Subcellular localisation map of proteins in human Flp-In 293 cells with golgin-97 relocated to mitochondria (rows 1–557 of 2229)

Golgin-97 is a coiled-coil tether at the trans-Golgi network that captures vesicles returning from endosomes. HEK293-derived Flp-In 293 cells were induced with doxycycline to express golgin-97 fused to a mitochondrial transmembrane domain. This places golgin-97 on mitochondria, where it captures and holds its vesicles. Cell fractions from differential ultracentrifugation were analysed by isobaric-tag mass spectrometry, and each protein was assigned to a compartment by matching its sedimentation profile to organelle markers.

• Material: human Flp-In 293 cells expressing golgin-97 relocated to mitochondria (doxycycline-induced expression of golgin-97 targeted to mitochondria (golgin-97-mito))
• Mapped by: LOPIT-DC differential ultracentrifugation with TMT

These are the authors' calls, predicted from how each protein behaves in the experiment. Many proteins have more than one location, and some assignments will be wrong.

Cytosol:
gene name,protein name,note
AACS,Acetoacetyl-CoA synthetase,
AAGAB,Alpha- and gamma-adaptin-binding protein p34,
AAMDC,Mth938 domain-containing protein,
AAMP,Angio-associated migratory cell protein,
AARS1,"Alanine--tRNA ligase, cytoplasmic",
AARSD1,Alanyl-tRNA editing protein Aarsd1,
AASDHPPT,L-aminoadipate-semialdehyde dehydrogenase-phosphopantetheinyl transferase,
ACAT2,"Acetyl-CoA acetyltransferase, cytosolic",
ACBD7,Acyl-CoA-binding domain-containing protein 7,
ACO1,Cytoplasmic aconitate hydratase,
ACOT7,Cytosolic acyl coenzyme A thioester hydrolase,
ACP1,Low molecular weight phosphotyrosine protein phosphatase,
ADH5,Alcohol dehydrogenase class-3,
ADI1,Acireductone dioxygenase,
ADK,Adenosine kinase,
ADSS2,Adenylosuccinate synthetase isozyme 2,
AHSA1,Activator of 90 kDa heat shock protein ATPase homolog 1,
AIP,AH receptor-interacting protein,
AK1,Adenylate kinase isoenzyme 1,
AK6,Adenylate kinase isoenzyme 6,
AKR1A1,Aldo-keto reductase family 1 member A1,
AKR1B1,Aldo-keto reductase family 1 member B1,
ALDH1A2,Retinal dehydrogenase 2,
ANP32A,Acidic leucine-rich nuclear phosphoprotein 32 family member A,
ANP32E,Acidic leucine-rich nuclear phosphoprotein 32 family member E,
ANXA1,Annexin A1,
ANXA3,Annexin A3,
ANXA4,Annexin A4,annotated in UniProt as zymogen granule membrane
ANXA5,Annexin A5,
ANXA7,Annexin A7,
APEH,Acylamino-acid-releasing enzyme,
APIP,Methylthioribulose-1-phosphate dehydratase,
APRT,Adenine phosphoribosyltransferase,
ARHGDIA,Rho GDP-dissociation inhibitor 1,
ARIH1,E3 ubiquitin-protein ligase ARIH1,
ARIH2,E3 ubiquitin-protein ligase ARIH2,
ARK2N,Protein ARK2N,annotated in UniProt as nucleus
ARL2BP,ADP-ribosylation factor-like protein 2-binding protein,
ARL3,ADP-ribosylation factor-like protein 3,
ARMT1,Damage-control phosphatase ARMT1,
ARPIN,Arpin,annotated in UniProt as cell projection and lamellipodium
ASNS,Asparagine synthetase [glutamine-hydrolyzing],
ATE1,Arginyl-tRNA--protein transferase 1,
ATG3,Ubiquitin-like-conjugating enzyme ATG3,
ATG4B,Cysteine protease ATG4B,
ATIC,Bifunctional purine biosynthesis protein ATIC,
ATOX1,Copper transport protein ATOX1,
BCCIP,BRCA2 and CDKN1A-interacting protein,
BLVRA,Biliverdin reductase A,
BLVRB,Flavin reductase (NADPH),
BOLA2,BolA-like protein 2,
BPNT1,"3'(2'),5'-bisphosphate nucleotidase 1",
BRAF,Serine/threonine-protein kinase B-raf,
BRAT1,Integrator complex assembly factor BRAT1,
C5orf22,UPF0489 protein C5orf22,
CA2,Carbonic anhydrase 2,
CA8,Carbonic anhydrase-related protein,
CAMK1,Calcium/calmodulin-dependent protein kinase type 1,
CAMK4,Calcium/calmodulin-dependent protein kinase type IV,
CAMKK1,Calcium/calmodulin-dependent protein kinase kinase 1,
CAND2,Cullin-associated NEDD8-dissociated protein 2,annotated in UniProt as nucleus
CAPN1,Calpain-1 catalytic subunit,
CAPN2,Calpain-2 catalytic subunit,
CAPNS1,Calpain small subunit 1,
CARHSP1,Calcium-regulated heat-stable protein 1,
CARM1,Histone-arginine methyltransferase CARM1,
CARS1,"Cysteine--tRNA ligase, cytoplasmic",
CASP3,Caspase-3,
CASP7,Caspase-7,
CASP8,Caspase-8,
CBR1,Carbonyl reductase [NADPH] 1,
CBR3,Carbonyl reductase [NADPH] 3,
CDK4,Cyclin-dependent kinase 4,
CDK6,Cyclin-dependent kinase 6,
CDKN2A,Cyclin-dependent kinase inhibitor 2A,
CERT1,Ceramide transfer protein,
CFDP1,Craniofacial development protein 1,annotated in UniProt as chromosome and centromere
CHEK2,Serine/threonine-protein kinase Chk2,annotated in UniProt as nucleus and pml body
CHM,Rab proteins geranylgeranyltransferase component A 1,
CHML,Rab proteins geranylgeranyltransferase component A 2,
CHMP4A,Charged multivesicular body protein 4a,
CHORDC1,Cysteine and histidine-rich domain-containing protein 1,
CIAO2B,Cytosolic iron-sulfur assembly component 2B,
CIAPIN1,Anamorsin,
CIP2A,Protein CIP2A,
CKB,Creatine kinase B-type,
CLIC1,Chloride intracellular channel protein 1,
CMPK1,UMP-CMP kinase,
CNDP2,Cytosolic non-specific dipeptidase,
COASY,Bifunctional coenzyme A synthase,
CORO7,Coronin-7,
CPNE1,Copine-1,
CPNE3,Copine-3,
CPPED1,Serine/threonine-protein phosphatase CPPED1,
CRABP2,Cellular retinoic acid-binding protein 2,
CRK,Adapter molecule crk,
CRLF3,Cytokine receptor-like factor 3,
CTH,Cystathionine gamma-lyase,
CZIB,CXXC motif containing zinc binding protein,
DBI,Acyl-CoA-binding protein,annotated in UniProt as endoplasmic reticulum and Golgi
DCAF8,DDB1- and CUL4-associated factor 8,
DCK,Deoxycytidine kinase,annotated in UniProt as nucleus
DCPS,m7GpppX diphosphatase,
DCTPP1,dCTP pyrophosphatase 1,
DDI2,Protein DDI1 homolog 2,
DDT,D-dopachrome decarboxylase,
DFFA,DNA fragmentation factor subunit alpha,
DHFR,Dihydrofolate reductase,
DHPS,Deoxyhypusine synthase,
DNPH1,5-hydroxymethyl-dUMP N-hydrolase,
DOHH,Deoxyhypusine hydroxylase,
DPP3,Dipeptidyl peptidase 3,
DUS1L,tRNA-dihydrouridine(16/17) synthase [NAD(P)(+)]-like,
DUS3L,tRNA-dihydrouridine(47) synthase [NAD(P)(+)]-like,
DUSP3,Dual specificity protein phosphatase 3,
DUT,"Deoxyuridine 5'-triphosphate nucleotidohydrolase, mitochondrial",annotated in UniProt as nucleus and mitochondrion
EEF2K,Eukaryotic elongation factor 2 kinase,
EML2,Echinoderm microtubule-associated protein-like 2,
ENOPH1,Enolase-phosphatase E1,
ESD,S-formylglutathione hydrolase,
FABP5,Fatty acid-binding protein 5,
FAF1,FAS-associated factor 1,annotated in UniProt as nucleus
FAH,Fumarylacetoacetase,
FAIM,Fas apoptotic inhibitory molecule 1,
FAM169A,Soluble lamin-associated protein of 75 kDa,annotated in UniProt as nucleus
FBXO22,F-box only protein 22,
FDPS,Farnesyl pyrophosphate synthase,
FKBP5,Peptidyl-prolyl cis-trans isomerase FKBP5,
FNTA,Protein farnesyltransferase/geranylgeranyltransferase type-1 subunit alpha,
FTO,Alpha-ketoglutarate-dependent dioxygenase FTO,
G6PD,Glucose-6-phosphate 1-dehydrogenase,
GALE,UDP-glucose 4-epimerase,
GALK1,Galactokinase,
GAPVD1,GTPase-activating protein and VPS9 domain-containing protein 1,annotated in UniProt as membrane and endosome
GARS1,Glycine--tRNA ligase,
GART,Trifunctional purine biosynthetic protein adenosine-3,
GCLC,Glutamate--cysteine ligase catalytic subunit,
GCLM,Glutamate--cysteine ligase regulatory subunit,
GGA1,ADP-ribosylation factor-binding protein GGA1,annotated in UniProt as Golgi and endosome membrane
GGCT,Gamma-glutamylcyclotransferase,
GGPS1,Geranylgeranyl pyrophosphate synthase,
GINS1,DNA replication complex GINS protein PSF1,annotated in UniProt as nucleus and chromosome
GLMN,Glomulin,
GLO1,Lactoylglutathione lyase,
GLOD4,Glyoxalase domain-containing protein 4,annotated in UniProt as mitochondrion
GLRX3,Glutaredoxin-3,
GMDS,"GDP-mannose 4,6 dehydratase",
GMFB,Glia maturation factor beta,
GMPPB,Mannose-1-phosphate guanylyltransferase catalytic subunit beta,
GMPR2,GMP reductase 2,
GNPDA1,Glucosamine-6-phosphate deaminase 1,
GON7,EKC/KEOPS complex subunit GON7,annotated in UniProt as nucleus
GORASP2,Golgi reassembly-stacking protein 2,annotated in UniProt as Golgi and endoplasmic reticulum
GOT1,"Aspartate aminotransferase, cytoplasmic",
GPCPD1,Glycerophosphocholine phosphodiesterase GPCPD1,
GSS,Glutathione synthetase,
GSTM3,Glutathione S-transferase Mu 3,
GSTO1,Glutathione S-transferase omega-1,
HARS1,"Histidine--tRNA ligase, cytoplasmic",
HAT1,Histone acetyltransferase type B catalytic subunit,
HDDC2,5'-deoxynucleotidase HDDC2,
HDGFL2,Hepatoma-derived growth factor-related protein 2,
HEATR3,HEAT repeat-containing protein 3,
HEBP2,Heme-binding protein 2,
HINT1,Adenosine 5'-monophosphoramidase HINT1,
HIRIP3,HIRA-interacting protein 3,annotated in UniProt as nucleus
HLCS,Biotin--protein ligase,
HMBS,Porphobilinogen deaminase,
HMGCS1,"Hydroxymethylglutaryl-CoA synthase, cytoplasmic",
HPRT1,Hypoxanthine-guanine phosphoribosyltransferase,
HSP90AA4P,Putative heat shock protein HSP 90-alpha A4,
HSP90AB4P,Putative heat shock protein HSP 90-beta 4,
HSPA1B,Heat shock 70 kDa protein 1B,
HSPA4,Heat shock 70 kDa protein 4,
HSPBP1,Hsp70-binding protein 1,
IDE,Insulin-degrading enzyme,
IDH1,Isocitrate dehydrogenase [NADP] cytoplasmic,
IFT25,Intraflagellar transport protein 25 homolog,annotated in UniProt as cell projection and cilium
IFT27,Intraflagellar transport protein 27 homolog,
IGBP1,Immunoglobulin-binding protein 1,
IMPA1,Inositol monophosphatase 1,
IPO11,Importin-11,
IPO4,Importin-4,
IPO9,Importin-9,
IRGQ,Immunity-related GTPase family Q protein,
ISOC1,Isochorismatase domain-containing protein 1,
ISYNA1,Inositol-3-phosphate synthase 1,
ITPA,Inosine triphosphate pyrophosphatase,
JMJD6,Bifunctional arginine demethylase and lysyl-hydroxylase JMJD6,
JPT1,Jupiter microtubule associated homolog 1,
KCTD12,BTB/POZ domain-containing protein KCTD12,annotated in UniProt as presynaptic cell membrane and postsynaptic cell membrane
KIFBP,KIF-binding protein,
KPNA3,Importin subunit alpha-4,
KPNA4,Importin subunit alpha-3,
KYAT1,Kynurenine--oxoglutarate transaminase 1,
LCMT1,Leucine carboxyl methyltransferase 1,
LDHB,L-lactate dehydrogenase B chain,
LGALSL,Galectin-related protein,
LIG1,DNA ligase 1,annotated in UniProt as nucleus
LRBA,Lipopolysaccharide-responsive and beige-like anchor protein,annotated in UniProt as cell membrane and endoplasmic reticulum
LTA4H,Leukotriene A-4 hydrolase,
LZIC,Protein LZIC,
MAD2L1,Mitotic spindle assembly checkpoint protein MAD2A,
MAP2K2,Dual specificity mitogen-activated protein kinase kinase 2,
MAPKAPK3,MAP kinase-activated protein kinase 3,
MAT2A,S-adenosylmethionine synthase isoform type-2,
MAT2B,Methionine adenosyltransferase 2 subunit beta,
MCMBP,Mini-chromosome maintenance complex-binding protein,annotated in UniProt as nucleus
MDH1,"Malate dehydrogenase, cytoplasmic",
ME1,NADP-dependent malic enzyme,
METTL1,tRNA (guanine-N(7)-)-methyltransferase,annotated in UniProt as nucleus
MIEN1,Migration and invasion enhancer 1,
MIF,Macrophage migration inhibitory factor,
MINDY3,Ubiquitin carboxyl-terminal hydrolase MINDY-3,annotated in UniProt as nucleus
MMS19,MMS19 nucleotide excision repair protein homolog,
MOCS2,Molybdopterin synthase catalytic subunit,
MPI,Mannose-6-phosphate isomerase,
MRI1,Methylthioribose-1-phosphate isomerase,
MTAP,S-methyl-5'-thioadenosine phosphorylase,
MTPN,Myotrophin,
MTR,Methionine synthase,
MYG1,MYG1 exonuclease,annotated in UniProt as nucleus and nucleoplasm
NAE1,NEDD8-activating enzyme E1 regulatory subunit,annotated in UniProt as cell membrane
NANS,N-acetylneuraminate-9-phosphate synthase,
NARS1,"Asparagine--tRNA ligase, cytoplasmic",
NDRG2,Protein NDRG2,
NEK9,Serine/threonine-protein kinase Nek9,
NHLRC2,NHL repeat-containing protein 2,
NME2,Nucleoside diphosphate kinase B,
NPEPPS,Puromycin-sensitive aminopeptidase,
NRDC,Nardilysin,annotated in UniProt as mitochondrion and cell projection
NT5C3B,7-methylguanosine phosphate-specific 5'-nucleotidase,
NT5DC1,5'-nucleotidase domain-containing protein 1,
NTMT1,N-terminal Xaa-Pro-Lys N-methyltransferase 1,annotated in UniProt as nucleus
NUBP1,Cytosolic Fe-S cluster assembly factor NUBP1,
NUCKS1,Nuclear ubiquitous casein and cyclin-dependent kinase substrate 1,annotated in UniProt as nucleus and chromosome
NUDCD2,NudC domain-containing protein 2,
NUDCD3,NudC domain-containing protein 3,
NUDT1,Oxidized purine nucleoside triphosphate hydrolase,
NUDT4,Diphosphoinositol polyphosphate phosphohydrolase 2,
NUDT5,ADP-sugar pyrophosphatase,annotated in UniProt as nucleus
NXN,Nucleoredoxin,
OGA,Protein O-GlcNAcase,
OGFR,Opioid growth factor receptor,
OLA1,Obg-like ATPase 1,
OSGEP,tRNA N6-adenosine threonylcarbamoyltransferase,
OTUB1,Ubiquitin thioesterase OTUB1,
OTULIN,Ubiquitin thioesterase otulin,
PAFAH1B2,Platelet-activating factor acetylhydrolase IB subunit alpha2,
PAFAH1B3,Platelet-activating factor acetylhydrolase IB subunit alpha1,
PAPSS1,Bifunctional 3'-phosphoadenosine 5'-phosphosulfate synthase 1,
PARK7,Parkinson disease protein 7,
PBK,Lymphokine-activated killer T-cell-originated protein kinase,
PCBD1,Pterin-4-alpha-carbinolamine dehydratase,
PCYT2,Ethanolamine-phosphate cytidylyltransferase,
PDCD6,Programmed cell death protein 6,
PDXDC1,Pyridoxal-dependent decarboxylase domain-containing protein 1,
PDXK,Pyridoxal kinase,
PDXP,Chronophin,
PEA15,Astrocytic phosphoprotein PEA-15,
PEBP1,Phosphatidylethanolamine-binding protein 1,
PEF1,Peflin,
PFAS,Phosphoribosylformylglycinamidine synthase,
PFDN1,Prefoldin subunit 1,
PFDN4,Prefoldin subunit 4,
PFDN5,Prefoldin subunit 5,
PFN2,Profilin-2,
PGGT1B,Geranylgeranyl transferase type-1 subunit beta,
PGK1,Phosphoglycerate kinase 1,
PGLS,6-phosphogluconolactonase,
PGM1,Phosphoglucomutase-1,
PGM2,Phosphopentomutase,
PGM3,Phosphoacetylglucosamine mutase,
PGP,Glycerol-3-phosphate phosphatase,
PHPT1,14 kDa phosphohistidine phosphatase,
PITPNA,Phosphatidylinositol transfer protein alpha isoform,
PITPNB,Phosphatidylinositol transfer protein beta isoform,annotated in UniProt as Golgi and endoplasmic reticulum
PLIN3,Perilipin-3,
PLPBP,Pyridoxal phosphate homeostasis protein,
PM20D2,Xaa-Arg dipeptidase,
PML,Protein PML,
PMM2,Phosphomannomutase 2,
PMVK,Phosphomevalonate kinase,
PNMA2,Paraneoplastic antigen Ma2,annotated in UniProt as nucleus and nucleolus
PNP,Purine nucleoside phosphorylase,
POLA2,DNA polymerase alpha subunit B,annotated in UniProt as nucleus
POMP,Proteasome maturation protein,
PPAT,Amidophosphoribosyltransferase,
PPID,Peptidyl-prolyl cis-trans isomerase D,
PPM1F,Protein phosphatase 1F,
PPM1G,Protein phosphatase 1G,
PPME1,Protein phosphatase methylesterase 1,
PPP1R2,Protein phosphatase inhibitor 2,
PPP1R7,Protein phosphatase 1 regulatory subunit 7,annotated in UniProt as nucleus
PPP2CB,Serine/threonine-protein phosphatase 2A catalytic subunit beta isoform,
PPP2R2D,Serine/threonine-protein phosphatase 2A 55 kDa regulatory subunit B delta isoform,
PPP2R5D,Serine/threonine-protein phosphatase 2A 56 kDa regulatory subunit delta isoform,
PPP4R1,Serine/threonine-protein phosphatase 4 regulatory subunit 1,
PPP5C,Serine/threonine-protein phosphatase 5,
PPP6C,Serine/threonine-protein phosphatase 6 catalytic subunit,
PPP6R1,Serine/threonine-protein phosphatase 6 regulatory subunit 1,
PPP6R3,Serine/threonine-protein phosphatase 6 regulatory subunit 3,
PREP,Prolyl endopeptidase,
PRKCA,Protein kinase C alpha type,
PRKG1,cGMP-dependent protein kinase 1,
PSAT1,Phosphoserine aminotransferase,
PSMD10,26S proteasome non-ATPase regulatory subunit 10,
PSPH,Phosphoserine phosphatase,
PTER,N-acetyltaurine hydrolase,
PTGES3,Prostaglandin E synthase 3,
PTMA,Prothymosin alpha,annotated in UniProt as nucleus
PTMS,Parathymosin,
PTPA,Serine/threonine-protein phosphatase 2A activator,
QNG1,Queuosine 5'-phosphate N-glycosylase/hydrolase,
RABEP1,Rab GTPase-binding effector protein 1,
RABEP2,Rab GTPase-binding effector protein 2,
RABGAP1,Rab GTPase-activating protein 1,
RABGGTA,Geranylgeranyl transferase type-2 subunit alpha,
RAD23A,UV excision repair protein RAD23 homolog A,annotated in UniProt as nucleus
RANBP3,Ran-binding protein 3,
RAP1GDS1,Rap1 GTPase-GDP dissociation stimulator 1,
RBP1,Retinol-binding protein 1,
RIMOC1,RAB7A-interacting MON1-CCZ1 complex subunit 1,
RNH1,Ribonuclease inhibitor,
RNPEP,Aminopeptidase B,annotated in UniProt as secreted
RO60,RNA-binding protein RO60,
RRM2,Ribonucleoside-diphosphate reductase subunit M2,
RTF1,RNA polymerase-associated protein RTF1 homolog,annotated in UniProt as nucleus and nucleoplasm
S100A11,Protein S100-A11,
S100A13,Protein S100-A13,
SAAL1,Protein SAAL1,annotated in UniProt as nucleus
SAE1,SUMO-activating enzyme subunit 1,annotated in UniProt as nucleus
SARS1,"Serine--tRNA ligase, cytoplasmic",
SCIN,Scinderin,
SCLY,Selenocysteine lyase,
SCRN1,Secernin-1,
SCRN3,Secernin-3,
SERPINB1,Leukocyte elastase inhibitor,
SERPINB6,Serpin B6,
SGTA,Small glutamine-rich tetratricopeptide repeat-containing protein alpha,
SGTB,Small glutamine-rich tetratricopeptide repeat-containing protein beta,
SH3BGRL,Adapter SH3BGRL,
SH3GL1,Endophilin-A2,
SIRT1,NAD-dependent protein deacetylase sirtuin-1,
SMAP,Small acidic protein,
SMS,Spermine synthase,
SOD1,Superoxide dismutase [Cu-Zn],
SPAG9,C-Jun-amino-terminal kinase-interacting protein 4,
SRI,Sorcin,
SRM,Spermidine synthase,
SUGT1,Protein SGT1 homolog,
SULT1A1,Sulfotransferase 1A1,
TALDO1,Transaldolase,
TBC1D13,TBC1 domain family member 13,
TBC1D15,TBC1 domain family member 15,
TBC1D9B,TBC1 domain family member 9B,annotated in UniProt as membrane
TBCA,Tubulin-specific chaperone A,
TBCB,Tubulin-folding cofactor B,
TBCD,Tubulin-specific chaperone D,
TBCE,Tubulin-specific chaperone E,
TFG,Protein TFG,annotated in UniProt as endoplasmic reticulum
THADA,tRNA (32-2'-O)-methyltransferase regulator THADA,
THOP1,Thimet oligopeptidase,
THUMPD1,THUMP domain-containing protein 1,
THUMPD3,tRNA (guanine(6)-N(2))-methyltransferase THUMP3,
TIGAR,"Fructose-2,6-bisphosphatase TIGAR",
TIPRL,TIP41-like protein,
TKFC,Triokinase/FMN cyclase,
TMSB10,Thymosin beta-10,
TNPO2,Transportin-2,
TNPO3,Transportin-3,
TPD52,Tumor protein D52,
TRIP13,Pachytene checkpoint protein 2 homolog,
TRMT1,tRNA (guanine(26)-N(2))-dimethyltransferase,
TRMT6,tRNA (adenine(58)-N(1))-methyltransferase non-catalytic subunit TRM6,annotated in UniProt as nucleus
TSR2,Pre-rRNA-processing protein TSR2 homolog,
TTC1,Tetratricopeptide repeat protein 1,
TTC27,Tetratricopeptide repeat protein 27,
TTC4,Tetratricopeptide repeat protein 4,
TTLL12,Tubulin--tyrosine ligase-like protein 12,
TUBA1A,Tubulin alpha-1A chain,
TUBB8,Tubulin beta-8 chain,
TXNDC17,Thioredoxin domain-containing protein 17,
TXNRD1,"Thioredoxin reductase 1, cytoplasmic",
UAP1,UDP-N-acetylhexosamine pyrophosphorylase,
UAP1L1,UDP-N-acetylhexosamine pyrophosphorylase-like protein 1,
UBA2,SUMO-activating enzyme subunit 2,
UBA3,NEDD8-activating enzyme E1 catalytic subunit,
UBA6,Ubiquitin-like modifier-activating enzyme 6,
UBE2C,Ubiquitin-conjugating enzyme E2 C,
UBE2G1,Ubiquitin-conjugating enzyme E2 G1,
UBE2K,Ubiquitin-conjugating enzyme E2 K,
UBE2L3,Ubiquitin-conjugating enzyme E2 L3,
UBE2M,NEDD8-conjugating enzyme Ubc12,
UBE2O,(E3-independent) E2 ubiquitin-conjugating enzyme,
UBE2Q1,Ubiquitin-conjugating enzyme E2 Q1,
UBE2R2,Ubiquitin-conjugating enzyme E2 R2,
UBE2Z,Ubiquitin-conjugating enzyme E2 Z,
UBR7,Putative E3 ubiquitin-protein ligase UBR7,
UBXN7,UBX domain-containing protein 7,annotated in UniProt as nucleus
UCHL3,Ubiquitin carboxyl-terminal hydrolase isozyme L3,
UCK2,Uridine-cytidine kinase 2,
UROD,Uroporphyrinogen decarboxylase,
USP11,Ubiquitin carboxyl-terminal hydrolase 11,
USP13,Ubiquitin carboxyl-terminal hydrolase 13,
USP47,Ubiquitin carboxyl-terminal hydrolase 47,
USP5,Ubiquitin carboxyl-terminal hydrolase 5,
VBP1,Prefoldin subunit 3,
WDR4,tRNA (guanine-N(7)-)-methyltransferase non-catalytic subunit WDR4,annotated in UniProt as nucleus and chromosome
WDR44,WD repeat-containing protein 44,
XIAP,E3 ubiquitin-protein ligase XIAP,
XPNPEP1,Xaa-Pro aminopeptidase 1,
XPOT,Exportin-T,
ZC3HC1,Zinc finger C3HC-type protein 1,annotated in UniProt as nucleus
ZFYVE16,Zinc finger FYVE domain-containing protein 16,
ZNF428,Zinc finger protein 428,
ZPR1,Zinc finger protein ZPR1,
ZSCAN18,Zinc finger and SCAN domain-containing protein 18,annotated in UniProt as nucleus

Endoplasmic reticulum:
gene,protein name,note
ACSL3,Fatty acid CoA ligase Acsl3,
AGPAT3,1-acyl-sn-glycerol-3-phosphate acyltransferase gamma,
AGPAT4,1-acyl-sn-glycerol-3-phosphate acyltransferase delta,
ALDH3A2,Aldehyde dehydrogenase family 3 member A2,
ALG11,"GDP-Man:Man(3)GlcNAc(2)-PP-Dol alpha-1,2-mannosyltransferase",
ALG2,"Alpha-1,3/1,6-mannosyltransferase ALG2",
ALG5,Dolichyl-phosphate beta-glucosyltransferase,
ANO10,Anoctamin-10,annotated in UniProt as cell membrane
APMAP,Adipocyte plasma membrane-associated protein,
ARLN,Sarcoplasmic/endoplasmic reticulum calcium ATPase regulator ARLN,
ARV1,Protein ARV1,
ASPH,Aspartyl/asparaginyl beta-hydroxylase,
ATL2,Atlastin-2,
ATP2A2,Sarcoplasmic/endoplasmic reticulum calcium ATPase 2,
ATP6AP1,V-type proton ATPase subunit S1,
ATP6AP2,Renin receptor,
AUP1,Lipid droplet-regulating VLDL assembly factor AUP1,
B3GLCT,"Beta-1,3-glucosyltransferase",
BCAP31,B-cell receptor-associated protein 31,
BRI3BP,BRI3-binding protein,annotated in UniProt as mitochondrion
CAMLG,Guided entry of tail-anchored proteins factor CAMLG,
CANX,Calnexin,
CCDC134,Coiled-coil domain-containing protein 134,
CCDC167,Coiled-coil domain-containing protein 167,
CCDC47,PAT complex subunit CCDC47,
CDK5RAP3,CDK5 regulatory subunit-associated protein 3,
CDKAL1,Threonylcarbamoyladenosine tRNA methylthiotransferase,
CDS2,Phosphatidate cytidylyltransferase 2,
CERS1,Ceramide synthase 1,
CERS2,Ceramide synthase 2,
CHP1,Calcineurin B homologous protein 1,
CISD2,CDGSH iron-sulfur domain-containing protein 2,
CLCC1,Chloride channel CLIC-like protein 1,
CLGN,Calmegin,
CLPTM1L,Lipid scramblase CLPTM1L,
CNPY2,Protein canopy homolog 2,
CNPY3,Protein canopy homolog 3,
COLGALT1,Procollagen galactosyltransferase 1,
COMT,Catechol O-methyltransferase,annotated in UniProt as cytoplasm and cell membrane
CRELD1,Protein disulfide isomerase CRELD1,
CRELD2,Protein disulfide isomerase CRELD2,
CYB5A,Cytochrome b5,
CYBC1,Cytochrome b-245 chaperone 1,
CYP20A1,Cytochrome P450 20A1,
CYP4X1,Cytochrome P450 4X1,
CYP51A1,Lanosterol 14-alpha demethylase,
DDOST,Dolichyl-diphosphooligosaccharide--protein glycosyltransferase 48 kDa subunit,
DDRGK1,DDRGK domain-containing protein 1,
DHCR24,Delta(24)-sterol reductase,
DHCR7,7-dehydrocholesterol reductase,
DHRS3,Short-chain dehydrogenase/reductase 3,
DHRS7,Dehydrogenase/reductase SDR family member 7,
DNAJB11,DnaJ homolog subfamily B member 11,
DNAJB12,DnaJ homolog subfamily B member 12,
DNAJB14,DnaJ homolog subfamily B member 14,
DNAJC10,DnaJ homolog subfamily C member 10,
DNAJC14,DnaJ homolog subfamily C member 14,
DNAJC16,DnaJ homolog subfamily C member 16,
DNAJC25,DnaJ homolog subfamily C member 25,
DNAJC3,DnaJ homolog subfamily C member 3,
DPM1,Dolichol-phosphate mannosyltransferase subunit 1,
DPY19L1,Protein C-mannosyl-transferase DPY19L1,
EDEM3,ER degradation-enhancing alpha-mannosidase-like protein 3,
ELOVL5,Very long chain fatty acid elongase 5,
EMC1,ER membrane protein complex subunit 1,
EMC2,ER membrane protein complex subunit 2,
EMC3,ER membrane protein complex subunit 3,
EMC4,ER membrane protein complex subunit 4,
EMC7,Endoplasmic reticulum membrane protein complex subunit 7,
EPHX1,Epoxide hydrolase 1,
ERG28,Ergosterol biosynthetic protein 28 homolog,
ERLEC1,Endoplasmic reticulum lectin 1,
ERLIN1,Erlin-1,
ERLIN2,Erlin-2,
ERMP1,Endoplasmic reticulum metallopeptidase 1,
ERO1B,ERO1-like protein beta,
ERP29,Endoplasmic reticulum resident protein 29,
ERP44,Endoplasmic reticulum resident protein 44,
ESYT1,Extended synaptotagmin-1,
FAAH,Fatty-acid amide hydrolase 1,annotated in UniProt as endomembrane system and cytoplasm
FADS2,Acyl-CoA 6-desaturase,
FAF2,FAS-associated factor 2,
FAM241A,Uncharacterized protein FAM241A,
FDFT1,Squalene synthase,
FITM2,Acyl-coenzyme A diphosphatase FITM2,
FKBP10,Peptidyl-prolyl cis-trans isomerase FKBP10,
FKBP14,Peptidyl-prolyl cis-trans isomerase FKBP14,
FKBP2,Peptidyl-prolyl cis-trans isomerase FKBP2,
FKBP9,Peptidyl-prolyl cis-trans isomerase FKBP9,
FNDC3A,Fibronectin type-III domain-containing protein 3A,annotated in UniProt as Golgi
GET1,Guided entry of tail-anchored proteins factor 1,
GHDC,GH3 domain-containing protein,
GPAA1,GPI-anchor transamidase component GPAA1,
GPAT4,Glycerol-3-phosphate acyltransferase 4,
GPR89B,Golgi pH regulator B,annotated in UniProt as Golgi
GPX8,Probable glutathione peroxidase 8,
GRAMD1A,Protein Aster-A,
H6PD,GDH/6PGL endoplasmic bifunctional protein,
HACD3,Very-long-chain (3R)-3-hydroxyacyl-CoA dehydratase 3,
HM13,Signal peptide peptidase,
HMOX2,Heme oxygenase 2,
HSD17B11,Estradiol 17-beta-dehydrogenase 11,
HSD17B12,Very-long-chain 3-oxoacyl-CoA reductase,
HYOU1,Hypoxia up-regulated protein 1,
ICMT,Protein-S-isoprenylcysteine O-methyltransferase,
ILVBL,2-hydroxyacyl-CoA lyase 2,
ITPR1,"Inositol 1,4,5-trisphosphate-gated calcium channel ITPR1",
ITPR2,"Inositol 1,4,5-trisphosphate-gated calcium channel ITPR2",
ITPR3,"Inositol 1,4,5-trisphosphate-gated calcium channel ITPR3",
JAGN1,Protein jagunal homolog 1,
KTN1,Kinectin,
LCLAT1,Lysocardiolipin acyltransferase 1,
LMF2,Lipase maturation factor 2,
LNPK,Endoplasmic reticulum junction formation protein lunapark,
LPCAT1,Lysophosphatidylcholine acyltransferase 1,
LPCAT3,Lysophospholipid acyltransferase 5,
LPGAT1,Acyl-CoA:lysophosphatidylglycerol acyltransferase 1,
LRPAP1,Alpha-2-macroglobulin receptor-associated protein,
LSG1,Large subunit GTPase 1 homolog,
LSS,Lanosterol synthase,
MACO1,Macoilin,
MAGT1,Dolichyl-diphosphooligosaccharide--protein glycosyltransferase subunit MAGT1,
MANF,Mesencephalic astrocyte-derived neurotrophic factor,
MBOAT2,Membrane-bound glycerophospholipid O-acyltransferase 2,
MESD,LRP chaperone MESD,
MIA2,Melanoma inhibitory activity protein 2,
MIA3,Transport and Golgi organization protein 1 homolog,
MINPP1,Multiple inositol polyphosphate phosphatase 1,
MMGT1,ER membrane protein complex subunit 5,
MOGS,Mannosyl-oligosaccharide glucosidase,
MOSPD2,Motile sperm domain-containing protein 2,
NAT14,Probable N-acetyltransferase 14,
NCEH1,Neutral cholesterol ester hydrolase 1,
NFXL1,NF-X1-type zinc finger protein NFXL1,
NIPA1,Magnesium transporter NIPA1,annotated in UniProt as cell membrane and early endosome
NOMO3,BOS complex subunit NOMO3,
NSDHL,"Sterol-4-alpha-carboxylate 3-dehydrogenase, decarboxylating",
ODR4,Protein odr-4 homolog,
OS9,Protein OS-9,

Golgin-97 itself (GOLGA1) is assigned to the mitochondrion, as expected for the mitochondrially anchored fusion. The other compartments hold familiar residents, such as LAMP1, CD63 and SCARB2 in lysosomes, GLG1 and CHSY1 in the Golgi, and PARL and NDUFA11 in mitochondria.